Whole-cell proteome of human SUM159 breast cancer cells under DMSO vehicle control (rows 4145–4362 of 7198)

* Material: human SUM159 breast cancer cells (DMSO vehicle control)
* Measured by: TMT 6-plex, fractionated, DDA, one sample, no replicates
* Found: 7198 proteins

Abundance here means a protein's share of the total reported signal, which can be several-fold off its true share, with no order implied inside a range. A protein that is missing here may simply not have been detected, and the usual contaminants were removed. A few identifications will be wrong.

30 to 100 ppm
gene	protein_name
AAR2	Protein AAR2 homolog
AASS	Alpha-aminoadipic semialdehyde synthase, mitochondrial
ABCC2	ATP-binding cassette sub-family C member 2
ADD2	Beta-adducin
AFTPH	Aftiphilin
ALKBH2	DNA oxidative demethylase ALKBH2
ANAPC2	Anaphase-promoting complex subunit 2
ANAPC4	Anaphase-promoting complex subunit 4
ARHGEF12	Rho guanine nucleotide exchange factor 12
ARL14EP	ARL14 effector protein
ARMC9	LisH domain-containing protein ARMC9
ARPIN	Arpin
ATF7	Cyclic AMP-dependent transcription factor ATF-7
ATP5MG	ATP synthase F(0) complex subunit g, mitochondrial
ATP6V0A2	V-type proton ATPase 116 kDa subunit a 2
AVEN	Cell death regulator Aven
B3GLCT	Beta-1,3-glucosyltransferase
BAG4	BAG family molecular chaperone regulator 4
BOLA3	BolA-like protein 3
BRAP	BRCA1-associated protein
BRAT1	Integrator complex assembly factor BRAT1
BRCA2	Breast cancer type 2 susceptibility protein
BRCC3	Lys-63-specific deubiquitinase BRCC36
BRD8	Bromodomain-containing protein 8
C1orf198	Uncharacterized protein C1orf198
C5orf22	UPF0489 protein C5orf22
C5orf24	UPF0461 protein C5orf24
CARD16	Caspase recruitment domain-containing protein 16
CASP2	Caspase-2
CASP3	Caspase-3
CBR4	3-oxoacyl-[acyl-carrier-protein] reductase
CCDC138	Coiled-coil domain-containing protein 138
CCDC97	Coiled-coil domain-containing protein 97
CCNT2	Cyclin-T2
CCS	Copper chaperone for superoxide dismutase
CDC34	Ubiquitin-conjugating enzyme E2 R1
CDCA5	Sororin
CENPI	Centromere protein I
CENPK	Centromere protein K
CKAP2L	Cytoskeleton-associated protein 2-like
CNOT2	CCR4-NOT transcription complex subunit 2
CNOT4	CCR4-NOT transcription complex subunit 4
COMMD4	COMM domain-containing protein 4
COQ7	NADPH-dependent 3-demethoxyubiquinone 3-hydroxylase, mitochondrial
CPAP	Centrosomal P4.1-associated protein
CPT1A	Carnitine O-palmitoyltransferase 1, liver isoform
CTIF	CBP80/20-dependent translation initiation factor
DAPK3	Death-associated protein kinase 3
DCAF7	DDB1- and CUL4-associated factor 7
DDX11	ATP-dependent DNA helicase DDX11
DECR1	2,4-dienoyl-CoA reductase [(3E)-enoyl-CoA-producing], mitochondrial
DENND4C	DENN domain-containing protein 4C
DGUOK	Deoxyguanosine kinase, mitochondrial
DHTKD1	2-oxoadipate dehydrogenase complex component E1
DHX32	Putative pre-mRNA-splicing factor ATP-dependent RNA helicase DHX32
DIP2A	Disco-interacting protein 2 homolog A
DNAJB12	DnaJ (Hsp40) homolog, subfamily B, member 12, isoform CRA_c
DTL	Denticleless protein homolog
EAF1	ELL-associated factor 1
ELMOD2	ELMO domain-containing protein 2
EMC7	Endoplasmic reticulum membrane protein complex subunit 7
EMP3	Epithelial membrane protein 3
EPG5	Ectopic P granules protein 5 homolog
ERAP2	Endoplasmic reticulum aminopeptidase 2
ERCC5	DNA excision repair protein ERCC-5
ERVMER34-1	Endogenous retroviral envelope protein HEMO
EXD2	Exonuclease 3'-5' domain-containing protein 2
FANCM	Fanconi anemia group M protein
FBLIM1	Filamin-binding LIM protein 1
FDFT1	Squalene synthase
FMNL3	Formin-like protein 3
FOSL2	Fos-related antigen 2
FUT8	Alpha-(1,6)-fucosyltransferase
GEMIN8	Gem-associated protein 8
GINS3	DNA replication complex GINS protein PSF3
GIT1	ARF GTPase-activating protein GIT1
GIT2	ARF GTPase-activating protein GIT2
GOLGA7	Golgin subfamily A member 7
GPCPD1	Glycerophosphocholine phosphodiesterase GPCPD1
GPN1	GPN-loop GTPase 1
GPR108	Protein GPR108
GRN	Progranulin
GSE1	Genetic suppressor element 1
GSPT2	Eukaryotic peptide chain release factor GTP-binding subunit ERF3B
GSR	Glutathione reductase, mitochondrial
HAUS8	HAUS augmin-like complex subunit 8
HDDC3	Guanosine-3',5'-bis(diphosphate) 3'-pyrophosphohydrolase MESH1
HELZ	Probable helicase with zinc finger domain
HSD17B8	(3R)-3-hydroxyacyl-CoA dehydrogenase
HTRA1	Serine protease HTRA1
IL6ST	Interleukin-6 receptor subunit beta
IMP4	U3 small nucleolar ribonucleoprotein protein IMP4
JUND	Transcription factor JunD
KCTD14	BTB/POZ domain-containing protein KCTD14
KCTD5	BTB/POZ domain-containing protein KCTD5
KDM3A	Lysine-specific demethylase 3A
KIF7	Kinesin-like protein KIF7
KIRREL1	Kin of IRRE-like protein 1
KLHL11	Kelch-like protein 11
KTI12	Protein KTI12 homolog
LAMTOR1	Ragulator complex protein LAMTOR1
LDAF1	Lipid droplet assembly factor 1
LIX1L	LIX1-like protein
LPIN1	Phosphatidate phosphatase LPIN1
LRSAM1	E3 ubiquitin-protein ligase LRSAM1
LSM12	Protein LSM12
LSM8	U6 snRNA-associated Sm-like protein LSm8
MAK16	Protein MAK16 homolog
MAP2K7	Dual specificity mitogen-activated protein kinase kinase 7
MAPK8	Mitogen-activated protein kinase 8
MED13	Mediator of RNA polymerase II transcription subunit 13
MED14	Mediator of RNA polymerase II transcription subunit 14
MICU2	Calcium uptake protein 2, mitochondrial
MIF4GD	MIF4G domain-containing protein
MLF2	Myeloid leukemia factor 2
MRC2	C-type mannose receptor 2
MRPS14	Small ribosomal subunit protein uS14m
MRPS24	Small ribosomal subunit protein uS3m
MTFR1	Mitochondrial fission regulator 1
MTM1	Myotubularin
MTMR12	Myotubularin-related protein 12
NAF1	H/ACA ribonucleoprotein complex non-core subunit NAF1
NDUFA12	NADH dehydrogenase [ubiquinone] 1 alpha subcomplex subunit 12
NDUFS5	NADH dehydrogenase [ubiquinone] iron-sulfur protein 5
NISCH	Nischarin
NOTCH1	Neurogenic locus notch homolog protein 1
NT5DC3	5'-nucleotidase domain-containing protein 3
NUDT19	Acyl-coenzyme A diphosphatase NUDT19
NUPL2	Nucleoporin-like protein 2
OLAH	S-acyl fatty acid synthase thioesterase, medium chain
OSTF1	Osteoclast-stimulating factor 1
OTUD7B	OTU domain-containing protein 7B
OXR1	Oxidation resistance protein 1
P3H3	Prolyl 3-hydroxylase 3
PDCD2L	Programmed cell death protein 2-like
PEAK1	Inactive tyrosine-protein kinase PEAK1
PGK2	Phosphoglycerate kinase 2
PHF23	PHD finger protein 23
PHLDA2	Pleckstrin homology-like domain family A member 2
PHYH	Phytanoyl-CoA dioxygenase, peroxisomal
PIEZO1	Piezo-type mechanosensitive ion channel component 1
PIGO	GPI ethanolamine phosphate transferase 3, catalytic subunit
PIK3CB	Phosphatidylinositol 4,5-bisphosphate 3-kinase catalytic subunit beta isoform
PIP5K1A	Phosphatidylinositol 4-phosphate 5-kinase type-1 alpha
PLGRKT	Plasminogen receptor (KT)
POLG	DNA polymerase subunit gamma-1
POLR2F	DNA-directed RNA polymerases I, II, and III subunit RPABC2
POLR2L	DNA-directed RNA polymerases I, II, and III subunit RPABC5
PPP3CC	Serine/threonine-protein phosphatase 2B catalytic subunit gamma isoform
PPRC1	Peroxisome proliferator-activated receptor gamma coactivator-related protein 1
PTPN2	Tyrosine-protein phosphatase non-receptor type 2
PUDP	Pseudouridine-5'-phosphatase
PUM2	Pumilio homolog 2
RAB11A	Ras-related protein Rab-11A
RAD51C	DNA repair protein RAD51 homolog 3
RAD54B	DNA repair and recombination protein RAD54B
RANBP9	Ran-binding protein 9
RBFOX2	RNA binding protein fox-1 homolog 2
RBL1	Retinoblastoma-like protein 1
RC3H1	Roquin-1
RDH11	Retinol dehydrogenase 11
RFX5	DNA-binding protein RFX5
RLIG1	RNA ligase 1
RNF31	E3 ubiquitin-protein ligase RNF31
RPGR	X-linked retinitis pigmentosa GTPase regulator
RPP14	Ribonuclease P protein subunit p14
RRP36	Ribosomal RNA processing protein 36 homolog
RSBN1	Lysine-specific demethylase 9
RSRC2	Arginine/serine-rich coiled-coil protein 2
RUSF1	RUS family member 1
RWDD4	RWD domain-containing protein 4
SAP130	Histone deacetylase complex subunit SAP130
SCFD2	Sec1 family domain-containing protein 2
SCLY	Selenocysteine lyase
SDHC	Succinate dehydrogenase cytochrome b560 subunit, mitochondrial
SEC14L1	SEC14-like protein 1
SEC14L2	SEC14-like protein 2
SIN3B	Paired amphipathic helix protein Sin3b
SLC23A2	Solute carrier family 23 member 2
SLC25A20	Mitochondrial carnitine/acylcarnitine carrier protein
SLC35B2	Adenosine 3'-phospho 5'-phosphosulfate transporter 1
SLC4A2	Anion exchange protein 2
SOS1	Son of sevenless homolog 1
SPANXB1	Sperm protein associated with the nucleus on the X chromosome B1
SPATS2	Spermatogenesis-associated serine-rich protein 2
SPCS1	Signal peptidase complex subunit 1
STAT6	Signal transducer and activator of transcription 6
SUMO2	Small ubiquitin-related modifier 2
TBC1D23	TBC1 domain family member 23
TCF3	Transcription factor E2-alpha
TDRD3	Tudor domain-containing protein 3
TFAP4	Transcription factor AP-4
TGFBRAP1	Transforming growth factor-beta receptor-associated protein 1
THEM4	Acyl-coenzyme A thioesterase THEM4
TIPIN	TIMELESS-interacting protein
TK1	Thymidine kinase
TMED1	Transmembrane emp24 domain-containing protein 1
TMEM126A	Transmembrane protein 126A
TNFAIP8L3	Tumor necrosis factor alpha-induced protein 8-like protein 3
TPRKB	EKC/KEOPS complex subunit TPRKB
TRAPPC9	Trafficking protein particle complex subunit 9
TRIM56	E3 ubiquitin-protein ligase TRIM56
TRUB1	Pseudouridylate synthase TRUB1
TTC39C	Tetratricopeptide repeat protein 39C
UBAP1	Ubiquitin-associated protein 1
UBE2G2	Ubiquitin-conjugating enzyme E2 G2
UBL5	Ubiquitin-like protein 5
UCKL1	Uridine-cytidine kinase-like 1
UQCC1	Ubiquinol-cytochrome c reductase complex assembly factor 1
URI1	Unconventional prefoldin RPB5 interactor 1
USP25	Ubiquitin carboxyl-terminal hydrolase 25
VPS51	Vacuolar protein sorting-associated protein 51 homolog
VPS72	Vacuolar protein sorting-associated protein 72 homolog
WASHC2A	WASH complex subunit 2A
WDR73	Integrator complex assembly factor WDR73
ZBTB33	Transcriptional regulator Kaiso
ZFP36L2	mRNA decay activator protein ZFP36L2
ZFP91	E3 ubiquitin-protein ligase ZFP91